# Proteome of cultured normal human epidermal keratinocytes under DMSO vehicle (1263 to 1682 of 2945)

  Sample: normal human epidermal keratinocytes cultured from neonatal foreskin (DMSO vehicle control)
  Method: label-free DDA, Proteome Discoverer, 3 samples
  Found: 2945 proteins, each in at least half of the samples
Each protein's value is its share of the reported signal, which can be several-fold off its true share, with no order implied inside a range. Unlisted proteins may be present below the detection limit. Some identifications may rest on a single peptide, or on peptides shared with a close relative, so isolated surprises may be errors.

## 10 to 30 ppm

| Gene | Protein |
| --- | --- |
| AAAS | Aladin |
| AASS | Alpha-aminoadipic semialdehyde synthase, mitochondrial |
| ABAT | 4-aminobutyrate aminotransferase, mitochondrial |
| ABCB1 | ATP-dependent translocase ABCB1 |
| ABCB6 | ATP-binding cassette sub-family B member 6 |
| ACAT2 | Acetyl-CoA acetyltransferase, cytosolic |
| ADGRG1 | Adhesion G-protein coupled receptor G1 |
| ADIPOR1 | Adiponectin receptor protein 1 |
| ADRM1 | Proteasomal ubiquitin receptor ADRM1 |
| AFDN | Afadin |
| AGTRAP | Type-1 angiotensin II receptor-associated protein |
| AKR1C2 | Aldo-keto reductase family 1 member C2 |
| ALDH16A1 | Aldehyde dehydrogenase family 16 member A1 |
| ALDH1A1 | Aldehyde dehydrogenase 1A1 |
| ALDH1B1 | Aldehyde dehydrogenase X, mitochondrial |
| ALG5 | Dolichyl-phosphate beta-glucosyltransferase |
| AP1M2 | AP-1 complex subunit mu-2 |
| APEH | Acylamino-acid-releasing enzyme |
| API5 | Apoptosis inhibitor 5 |
| ARCN1 | Coatomer subunit delta |
| ARHGAP29 | Rho GTPase-activating protein 29 |
| ARPC1A | Actin-related protein 2/3 complex subunit 1A |
| ARPC5 | Actin-related protein 2/3 complex subunit 5 |
| ATL2 | Atlastin-2 |
| ATP10B | Phospholipid-transporting ATPase VB |
| ATP13A1 | Endoplasmic reticulum transmembrane helix translocase |
| ATP2B2 | Plasma membrane calcium-transporting ATPase 2 |
| ATP2C1 | Calcium-transporting ATPase type 2C member 1 |
| ATP5F1EP2 | ATP synthase subunit epsilon-like protein, mitochondrial |
| ATP5PD | ATP synthase peripheral stalk subunit d, mitochondrial |
| ATP6AP1 | V-type proton ATPase subunit S1 |
| ATP6V1H | V-type proton ATPase subunit H |
| B3GALT1 | Beta-1,3-galactosyltransferase 1 |
| B4GALT1 | Beta-1,4-galactosyltransferase 1 |
| BCAP29 | B-cell receptor-associated protein 29 |
| BCAT2 | Branched-chain-amino-acid aminotransferase |
| BMS1 | Ribosome biogenesis protein BMS1 homolog |
| BROX | BRO1 domain-containing protein BROX |
| C10orf67 | Uncharacterized protein C10orf67, mitochondrial |
| C9JAW5 | HIG1 domain-containing protein |
| CACNG6 | Voltage-dependent calcium channel gamma-6 subunit |
| CACYBP | Calcyclin-binding protein |
| CAPN2 | Calpain-2 catalytic subunit |
| CAPRIN1 | Caprin-1 |
| CAST | Calpastatin |
| CBX3 | Chromobox protein homolog 3 |
| CBX4 | E3 SUMO-protein ligase CBX4 |
| CBX5 | Chromobox protein homolog 5 |
| CCDC69 | Coiled-coil domain-containing protein 69 |
| CCDC78 | Coiled-coil domain-containing protein 78 |
| CCDC91 | Coiled-coil domain-containing protein 91 |
| CD163 | Scavenger receptor cysteine-rich type 1 protein M130 |
| CD276 | CD276 antigen |
| CD46 | Membrane cofactor protein |
| CD83 | CD83 antigen |
| CDH11 | Cadherin-11 |
| CDK2 | Cyclin-dependent kinase 2 |
| CDK5RAP3 | CDK5 regulatory subunit-associated protein 3 |
| CERS2 | Ceramide synthase 2 |
| CHTOP | Chromatin target of PRMT1 protein |
| CISD2 | CDGSH iron-sulfur domain-containing protein 2 |
| CKAP5 | Cytoskeleton-associated protein 5 |
| CLEC16A | Protein CLEC16A |
| CLPX | ATP-dependent clpX-like chaperone, mitochondrial |
| CNOT1 | CCR4-NOT transcription complex subunit 1 |
| CNP | 2',3'-cyclic-nucleotide 3'-phosphodiesterase |
| CNTNAP1 | Contactin-associated protein 1 |
| COL12A1 | Collagen alpha-1(XII) chain |
| COTL1 | Coactosin-like protein |
| CPA3 | Mast cell carboxypeptidase A |
| CPA4 | Carboxypeptidase A4 |
| CPNE3 | Copine-3 |
| CPSF6 | Cleavage and polyadenylation-specificity factor subunit 6 |
| CSE1L | Exportin-2 |
| CSTB | Cystatin-B |
| CSTF3 | Cleavage stimulation factor subunit 3 |
| CTCFL | Transcriptional repressor CTCFL |
| CTR9 | RNA polymerase-associated protein CTR9 homolog |
| CYB5R2 | NADH-cytochrome b5 reductase 2 |
| DARS2 | Aspartate--tRNA ligase, mitochondrial |
| DAZAP1 | DAZ-associated protein 1 |
| DBT | Lipoamide acyltransferase component of branched-chain alpha-keto acid dehydrogenase complex, mitochondrial |
| DCUN1D5 | DCN1-like protein |
| DDRGK1 | DDRGK domain-containing protein 1 |
| DDX1 | ATP-dependent RNA helicase DDX1 |
| DDX39A | ATP-dependent RNA helicase DDX39A |
| DDX54 | ATP-dependent RNA helicase DDX54 |
| DERL1 | Derlin-1 |
| DERL2 | Derlin-2 |
| DNAJA1 | DnaJ homolog subfamily A member 1 |
| DNAJB1 | DnaJ homolog subfamily B member 1 |
| DNAJB2 | DnaJ homolog subfamily B member 2 |
| DNAJC11 | DnaJ homolog subfamily C member 11 |
| DPP9 | Dipeptidyl peptidase 9 |
| DSC2 | Desmocollin-2 |
| DUSP14 | Dual specificity protein phosphatase 14 |
| DYNC1I2 | Cytoplasmic dynein 1 intermediate chain 2 |
| DYNLL1 | Dynein light chain 1, cytoplasmic |
| EBNA1BP2 | Probable rRNA-processing protein EBP2 |
| ECI1 | Enoyl-CoA delta isomerase 1, mitochondrial |
| EEF1A2 | Elongation factor 1-alpha 2 |
| EGR2 | E3 SUMO-protein ligase EGR2 |
| EHD4 | EH domain-containing protein 4 |
| EIF2S1 | Eukaryotic translation initiation factor 2 subunit 1 |
| EIF3C | Eukaryotic translation initiation factor 3 subunit C |
| EIF3D | Eukaryotic translation initiation factor 3 subunit D |
| EIF4H | Eukaryotic translation initiation factor 4H |
| EMC10 | ER membrane protein complex subunit 10 |
| EMC7 | Endoplasmic reticulum membrane protein complex subunit 7 |
| EMC8 | ER membrane protein complex subunit 8 |
| EMG1 | Ribosomal RNA small subunit methyltransferase NEP1 |
| ENO3 | Beta-enolase |
| EPHA5 | Ephrin type-A receptor 5 |
| EPHB2 | Ephrin type-B receptor 2 |
| EPS8L2 | Epidermal growth factor receptor kinase substrate 8-like protein 2 |
| ERC2 | ERC protein 2 |
| ERLIN1 | Erlin-1 |
| EVPL | Envoplakin |
| FAHD1 | Oxaloacetate tautomerase FAHD1, mitochondrial |
| FAM83B | Protein FAM83B |
| FAM98B | Protein FAM98B |
| FAR1 | Fatty acyl-CoA reductase 1 |
| FAT1 | Protocadherin Fat 1 |
| FIP1L1 | Pre-mRNA 3'-end-processing factor FIP1 |
| FKBP1A | Peptidyl-prolyl cis-trans isomerase FKBP1A |
| FKBP4 | Peptidyl-prolyl cis-trans isomerase FKBP4 |
| FLOT2 | Flotillin-2 |
| FOXP2 | Forkhead box protein P2 |
| FSIP2 | Fibrous sheath-interacting protein 2 |
| FYCO1 | FYVE and coiled-coil domain-containing protein 1 |
| GADD45GIP1 | Large ribosomal subunit protein mL64 |
| GAPDHS | Glyceraldehyde-3-phosphate dehydrogenase, testis-specific |
| GAR1 | H/ACA ribonucleoprotein complex subunit 1 |
| GFPT1 | Glutamine--fructose-6-phosphate aminotransferase [isomerizing] 1 |
| GLRX3 | Glutaredoxin-3 |
| GMEB1 | Glucocorticoid modulatory element-binding protein 1 |
| GNAI1 | Guanine nucleotide-binding protein G(i) subunit alpha-1 |
| GNAQ | Guanine nucleotide-binding protein G(q) subunit alpha |
| GNL3 | Guanine nucleotide-binding protein-like 3 |
| GOSR1 | Golgi SNAP receptor complex member 1 |
| GOT1 | Aspartate aminotransferase, cytoplasmic |
| GRB2 | Growth factor receptor-bound protein 2 |
| GREB1L | GREB1-like protein |
| GRN | Progranulin |
| GRSF1 | G-rich sequence factor 1 |
| GSN | Gelsolin |
| GUF1 | Translation factor GUF1, mitochondrial |
| H1-8 | Histone H1.8 |
| H3C15 | Histone H3.2 |
| HAND2 | Heart- and neural crest derivatives-expressed protein 2 |
| HAS1 | Hyaluronan synthase 1 |
| HDAC2 | Histone deacetylase 2 |
| HIBADH | 3-hydroxyisobutyrate dehydrogenase, mitochondrial |
| HIBCH | 3-hydroxyisobutyryl-CoA hydrolase, mitochondrial |
| HMGCL | Hydroxymethylglutaryl-CoA lyase, mitochondrial |
| HSDL2 | Hydroxysteroid dehydrogenase-like protein 2 |
| HTRA2 | Serine protease HTRA2, mitochondrial |
| ICAM1 | Intercellular adhesion molecule 1 |
| IDH1 | Isocitrate dehydrogenase [NADP] cytoplasmic |
| IDH3G | Isocitrate dehydrogenase [NAD] subunit gamma, mitochondrial |
| IFNGR1 | Interferon gamma receptor 1 |
| IMPDH2 | Inosine-5'-monophosphate dehydrogenase 2 |
| IPO7 | Importin-7 |
| IST1 | IST1 homolog |
| ITPRID2 | Protein ITPRID2 |
| ITPRIP | Inositol 1,4,5-trisphosphate receptor-interacting protein |
| JAK1 | Tyrosine-protein kinase JAK1 |
| KDELR1 | ER lumen protein-retaining receptor 1 |
| KEAP1 | Kelch-like ECH-associated protein 1 |
| KIDINS220 | Kinase D-interacting substrate of 220 kDa |
| KIF3A | Kinesin-like protein KIF3A |
| KMT2E | Inactive histone-lysine N-methyltransferase 2E |
| KPNA3 | Importin subunit alpha-4 |
| KPNA6 | Importin subunit alpha-7 |
| KRT24 | Keratin, type I cytoskeletal 24 |
| KRT6C | Keratin, type II cytoskeletal 6C |
| KRT80 | Keratin, type II cytoskeletal 80 |
| L1CAM | Neural cell adhesion molecule L1 |
| LACTB | Serine beta-lactamase-like protein LACTB, mitochondrial |
| LAMB1 | Laminin subunit beta-1 |
| LARS1 | Leucine--tRNA ligase, cytoplasmic |
| LBR | Delta(14)-sterol reductase LBR |
| LPCAT2 | Lysophosphatidylcholine acyltransferase 2 |
| LRRC31 | Leucine-rich repeat-containing protein 31 |
| LRRC45 | Leucine-rich repeat-containing protein 45 |
| LRRFIP1 | Leucine-rich repeat flightless-interacting protein 1 |
| MACROH2A2 | Core histone macro-H2A.2 |
| MARS1 | Methionine--tRNA ligase, cytoplasmic |
| MAT2A | S-adenosylmethionine synthase isoform type-2 |
| MBOAT7 | Membrane-bound acylglycerophosphatidylinositol O-acyltransferase MBOAT7 |
| MCCC2 | Methylcrotonoyl-CoA carboxylase beta chain, mitochondrial |
| MCU | Calcium uniporter protein, mitochondrial |
| MED27 | Mediator of RNA polymerase II transcription subunit 27 |
| MET | Hepatocyte growth factor receptor |
| MGAT1 | Alpha-1,3-mannosyl-glycoprotein 2-beta-N-acetylglucosaminyltransferase |
| MGST2 | Microsomal glutathione S-transferase 2 |
| MIA3 | Transport and Golgi organization protein 1 homolog |
| MIPEP | Mitochondrial intermediate peptidase |
| MLKL | Mixed lineage kinase domain-like protein |
| MMAB | Corrinoid adenosyltransferase MMAB |
| MPZL2 | Myelin protein zero-like protein 2 |
| MRPL1 | Large ribosomal subunit protein uL1m |
| MRPL22 | Large ribosomal subunit protein uL22m |
| MRPL28 | Large ribosomal subunit protein bL28m |
| MRPL4 | Large ribosomal subunit protein uL4m |
| MRPL41 | Large ribosomal subunit protein mL41 |
| MRPL45 | 39S ribosomal protein L45, mitochondrial |
| MRPL48 | Large ribosomal subunit protein mL48 |
| MRPS15 | Small ribosomal subunit protein uS15m |
| MRPS17 | 28S ribosomal protein S17, mitochondrial |
| MRPS28 | Small ribosomal subunit protein bS1m |
| MRPS34 | 28S ribosomal protein S34, mitochondrial |
| MRPS35 | Small ribosomal subunit protein mS35 |
| MRPS7 | Small ribosomal subunit protein uS7m |
| MRPS9 | Small ribosomal subunit protein uS9m |
| MT2A | Metallothionein-2 |
| MTHFD2 | Bifunctional methylenetetrahydrofolate dehydrogenase/cyclohydrolase, mitochondrial |
| MTREX | Exosome RNA helicase MTR4 |
| MYO1E | Unconventional myosin-Ie |
| MYO1G | Unconventional myosin-Ig |
| MYO5A | Unconventional myosin-Va |
| MYO6 | Unconventional myosin-VI |
| NAP1L1 | Nucleosome assembly protein 1-like 1 |
| NAP1L4 | Nucleosome assembly protein 1-like 4 |
| NARS1 | Asparagine--tRNA ligase, cytoplasmic |
| NBR1 | Next to BRCA1 gene 1 protein |
| NDUFA12 | NADH dehydrogenase [ubiquinone] 1 alpha subcomplex subunit 12 |
| NDUFA6 | NADH dehydrogenase [ubiquinone] 1 alpha subcomplex subunit 6 |
| NDUFB10 | NADH dehydrogenase [ubiquinone] 1 beta subcomplex subunit 10 |
| NDUFB4 | NADH dehydrogenase [ubiquinone] 1 beta subcomplex subunit 4 |
| NDUFS5 | NADH dehydrogenase [ubiquinone] iron-sulfur protein 5 |
| NDUFS7 | NADH dehydrogenase [ubiquinone] iron-sulfur protein 7, mitochondrial |
| NHP2 | Ribonucloprotein |
| NIFK | MKI67 FHA domain-interacting nucleolar phosphoprotein |
| NIT2 | Omega-amidase NIT2 |
| NNT | NAD(P) transhydrogenase, mitochondrial |
| NOXO1 | NADPH oxidase organizer 1 |
| NSUN7 | Putative methyltransferase NSUN7 |
| NUP107 | Nuclear pore complex protein Nup107 |
| NUP160 | Nuclear pore complex protein Nup160 |
| OFD1 | Oral-facial-digital syndrome 1 protein |
| OIT3 | Oncoprotein-induced transcript 3 protein |
| OPTN | Optineurin |
| OR5D13 | Olfactory receptor 5D13 |
| ORMDL2 | ORM1-like protein 2 |
| OSBPL8 | Oxysterol-binding protein-related protein 8 |
| OSTC | Oligosaccharyltransferase complex subunit OSTC |
| PA2G4 | Proliferation-associated protein 2G4 |
| PALS2 | Protein PALS2 |
| PANX1 | Pannexin-1 |
| PDCD11 | Protein RRP5 homolog |
| PDPR | Pyruvate dehydrogenase phosphatase regulatory subunit, mitochondrial |
| PELP1 | Proline-, glutamic acid- and leucine-rich protein 1 |
| PGM2 | Phosphopentomutase |
| PIP4P1 | Type 1 phosphatidylinositol 4,5-bisphosphate 4-phosphatase |
| PITPNB | Phosphatidylinositol transfer protein beta isoform |
| PLCH1 | Phosphoinositide phospholipase C |
| PLXNB2 | Plexin-B2 |
| PNP | Purine nucleoside phosphorylase |
| POLDIP3 | Polymerase delta-interacting protein 3 |
| POLQ | DNA polymerase theta |
| PON2 | Paraoxonase 2, isoform CRA_a |
| POTEJ | POTE ankyrin domain family member J |
| PPP1R9B | Neurabin-2 |
| PPP2R1A | Serine/threonine-protein phosphatase 2A 65 kDa regulatory subunit A alpha isoform |
| PRDX2 | Peroxiredoxin-2 |
| PRPSAP2 | Phosphoribosyl pyrophosphate synthase-associated protein 2 |
| PSMD8 | 26S proteasome non-ATPase regulatory subunit 8 |
| PTGES3 | Prostaglandin E synthase 3 |
| PTPRK | Receptor-type tyrosine-protein phosphatase kappa |
| PTS | 6-pyruvoyl tetrahydrobiopterin synthase |
| PTTG1IP | Pituitary tumor-transforming gene 1 protein-interacting protein |
| PUM3 | Pumilio homolog 3 |
| PVR | Poliovirus receptor |
| PWP1 | Periodic tryptophan protein 1 homolog |
| PYCR2 | Pyrroline-5-carboxylate reductase 2 |
| RAB13 | Ras-related protein Rab-13 |
| RAB29 | Ras-related protein Rab-7L1 |
| RAB2B | Ras-related protein Rab-2B |
| RAB34 | Ras-related protein Rab-34, isoform NARR |
| RAB38 | Ras-related protein Rab-38 |
| RAB43 | Ras-related protein Rab-43 |
| RAB9A | Ras-related protein Rab-9A |
| RAD50 | DNA repair protein RAD50 |
| RAD54L | DNA repair and recombination protein RAD54-like |
| RAE1 | mRNA export factor |
| RAP1A | Ras-related protein Rap-1A |
| RBBP7 | Histone-binding protein RBBP7 |
| RBFOX2 | RNA binding protein fox-1 homolog 2 |
| RBM4 | RNA-binding protein 4 |
| RBM8A | RNA-binding protein 8A |
| RETREG3 | Reticulophagy regulator 3 |
| RHOC | Rho-related GTP-binding protein RhoC |
| RMDN1 | Regulator of microtubule dynamics protein 1 |
| RPL36AL | Ribosomal protein eL42-like |
| RPS15 | Small ribosomal subunit protein uS19 |
| RTCB | RNA-splicing ligase RtcB homolog |
| S100A6 | Protein S100-A6 |
| SARNP | SAP domain-containing ribonucleoprotein |
| SART1 | U4/U6.U5 tri-snRNP-associated protein 1 |
| SCAF11 | Protein SCAF11 |
| SCAMP1 | Secretory carrier-associated membrane protein 1 |
| SCAMP2 | Secretory carrier-associated membrane protein 2 |
| SCARB1 | SCARB1 protein |
| SDC1 | Syndecan-1 |
| SDF2 | Stromal cell-derived factor 2 |
| SDF2L1 | Stromal cell-derived factor 2-like protein 1 |
| SDHB | Succinate dehydrogenase [ubiquinone] iron-sulfur subunit, mitochondrial |
| SEC24C | Protein transport protein Sec24C |
| SEC31A | Protein transport protein Sec31A |
| SEC63 | Translocation protein SEC63 homolog |
| SEH1L | Nucleoporin SEH1 |
| SEL1L | Protein sel-1 homolog 1 |
| SELENOI | Ethanolaminephosphotransferase 1 |
| SEMA3C | Semaphorin-3C |
| SEPTIN7 | Septin-7 |
| SERINC1 | Serine incorporator 1 |
| SH3PXD2A | SH3 and PX domain-containing protein 2A |
| SLC12A4 | Solute carrier family 12 member 4 |
| SLC16A3 | Monocarboxylate transporter 4 |
| SLC20A2 | Sodium-dependent phosphate transporter 2 |
| SLC30A1 | Proton-coupled zinc antiporter SLC30A1 |
| SLC30A7 | Zinc transporter 7 |
| SLC31A1 | High affinity copper uptake protein 1 |
| SLC33A1 | Acetyl-coenzyme A transporter 1 |
| SLC35F6 | Solute carrier family 35 member F6 |
| SLC38A1 | Sodium-coupled neutral amino acid symporter 1 |
| SLC38A5 | Sodium-coupled neutral amino acid transporter 5 |
| SLC39A14 | Metal cation symporter ZIP14 |
| SLC4A1 | Band 3 anion transport protein |
| SLC52A2 | Solute carrier family 52, riboflavin transporter, member 2 |
| SLC7A8 | Large neutral amino acids transporter small subunit 2 |
| SLC9A1 | Sodium/hydrogen exchanger 1 |
| SLIRP | SRA stem-loop-interacting RNA-binding protein, mitochondrial |
| SLTM | SAFB-like transcription modulator |
| SMARCC1 | SWI/SNF complex subunit SMARCC1 |
| SMC3 | Structural maintenance of chromosomes protein 3 |
| SMU1 | WD40 repeat-containing protein SMU1 |
| SNRNP40 | U5 small nuclear ribonucleoprotein 40 kDa protein |
| SNRPB2 | U2 small nuclear ribonucleoprotein B'' |
| SNRPC | U1 small nuclear ribonucleoprotein C |
| SOAT1 | Sterol O-acyltransferase 1 |
| SPINT1 | Kunitz-type protease inhibitor 1 |
| SRRM1 | Serine/arginine repetitive matrix protein 1 |
| SRSF2 | Serine/arginine-rich-splicing factor 2 |
| SSB | Lupus La protein |
| ST13 | Hsc70-interacting protein |
| STK24 | Serine/threonine-protein kinase 24 |
| STRN | Striatin |
| SUMF2 | Inactive C-alpha-formylglycine-generating enzyme 2 |
| SUN1 | SUN domain-containing protein 1 |
| SUPT16H | FACT complex subunit SPT16 |
| SUPT6H | Transcription elongation factor SPT6 |
| SWAP70 | Switch-associated protein 70 |
| SYNM | Desmuslin, isoform CRA_a |
| TAF15 | TATA-binding protein-associated factor 2N |
| TARS1 | Threonine--tRNA ligase 1, cytoplasmic |
| TAX1BP3 | Tax1-binding protein 3 |
| TEX264 | Testis-expressed protein 264 |
| TFAM | Transcription factor A, mitochondrial |
| TGFBR1 | Receptor protein serine/threonine kinase |
| TGFBR2 | TGF-beta receptor type-2 |
| TH | Tyrosine 3-monooxygenase |
| THOC2 | THO complex subunit 2 |
| TIAM2 | T-lymphoma invasion and metastasis-inducing protein 2 |
| TIMM23 | Mitochondrial import inner membrane translocase subunit Tim23 |
| TIMM50 | Mitochondrial import inner membrane translocase subunit TIM50 |
| TM9SF1 | Transmembrane 9 superfamily member |
| TMBIM6 | Bax inhibitor 1 |
| TMED3 | Transmembrane emp24 domain-containing protein 3 |
| TMEM14C | Transmembrane protein 14C |
| TMEM165 | Putative divalent cation/proton antiporter TMEM165 |
| TMEM205 | Transmembrane protein 205 |
| TMEM245 | Transmembrane protein 245 |
| TMEM38B | Trimeric intracellular cation channel type B |
| TMEM40 | Transmembrane protein 40 |
| TMEM41B | Transmembrane protein 41B |
| TMEM87A | Transmembrane protein 87A |
| TMOD3 | Tropomodulin-3 |
| TMTC3 | Protein O-mannosyl-transferase TMTC3 |
| TNFRSF10B | Tumor necrosis factor receptor superfamily member 10B |
| TOLLIP | Toll-interacting protein |
| TOPORS | E3 ubiquitin-protein ligase Topors |
| TPBG | Trophoblast glycoprotein |
| TPT1 | Translationally-controlled tumor protein |
| TRAM1 | Translocating chain-associated membrane protein 1 |
| TRNT1 | CCA tRNA nucleotidyltransferase 1, mitochondrial |
| TSC2 | Tuberin |
| TSPAN14 | Tetraspanin-14 |
| TTYH3 | Protein tweety homolog 3 |
| TUBB2A | Tubulin beta-2A chain |
| TUBB4A | Tubulin beta-4A chain |
| U2SURP | U2 snRNP-associated SURP motif-containing protein |
| UAP1 | UDP-N-acetylhexosamine pyrophosphorylase |
| UBAP2L | Ubiquitin-associated protein 2-like |
| UBE2D3 | Ubiquitin-conjugating enzyme E2 D3 |
| UBE2L3 | Ubiquitin-conjugating enzyme E2 L3 |
| UBXN4 | UBX domain-containing protein 4 |
| UGP2 | UTP--glucose-1-phosphate uridylyltransferase |
| UQCRQ | Cytochrome b-c1 complex subunit 8 |
| USO1 | General vesicular transport factor p115 |
| USP30 | Ubiquitin carboxyl-terminal hydrolase 30 |
| USP7 | Ubiquitin carboxyl-terminal hydrolase 7 |
| VANGL1 | Vang-like protein 1 |
| VASP | Vasodilator-stimulated phosphoprotein |
| VGLL4 | Transcription cofactor vestigial-like protein 4 |
| VPS26A | Vacuolar protein sorting-associated protein 26A |
| VPS45 | Vacuolar protein sorting-associated protein 45 |
| VTI1A | Vesicle transport through interaction with t-SNAREs homolog 1A |
| WDR26 | WD repeat-containing protein 26 |
| XPNPEP3 | Xaa-Pro aminopeptidase 3 |
| XRN2 | 5'-3' exoribonuclease 2 |
| YIPF3 | Protein YIPF3 |
| YIPF4 | Protein YIPF4 |
| YKT6 | Synaptobrevin homolog YKT6 |
| YWHAH | 14-3-3 protein eta |
| ZBTB4 | Zinc finger and BTB domain-containing protein 4 |
| ZDHHC9 | Palmitoyltransferase ZDHHC9 |
| ZNF185 | Zinc finger protein 185 |
| ZNF444 | Zinc finger protein 444 |